Title: TG 16:0_17:1_18:2

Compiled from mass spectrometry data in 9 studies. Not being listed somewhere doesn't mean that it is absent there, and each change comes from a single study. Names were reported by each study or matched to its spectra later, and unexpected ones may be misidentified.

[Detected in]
* blood plasma (Homo sapiens) — 2 studies
* MIA PaCa-2 cells (Homo sapiens) — 1 study
* adrenal gland (Mus musculus) — 1 study
* brown adipose tissue (Mus musculus) — 1 study
* testis (Mus musculus) — 1 study
* white adipose tissue (Mus musculus) — 1 study
* lung (Mus musculus) — 1 study
* heart (Mus musculus) — 1 study
* perigonadal white adipose tissue (Mus musculus) — 1 study
* liver (Mus musculus) — 1 study
* brain (Mus musculus) — 1 study

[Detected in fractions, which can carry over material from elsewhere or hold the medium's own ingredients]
* blood plasma, lipoprotein fractions (Mus musculus) — 1 study

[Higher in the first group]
* Alport syndrome vs healthy control, in blood plasma of adult human donors: 1.7× (n=20)
* diabetic kidney disease vs healthy control, in blood plasma of adult human donors: 1.7× (n=15)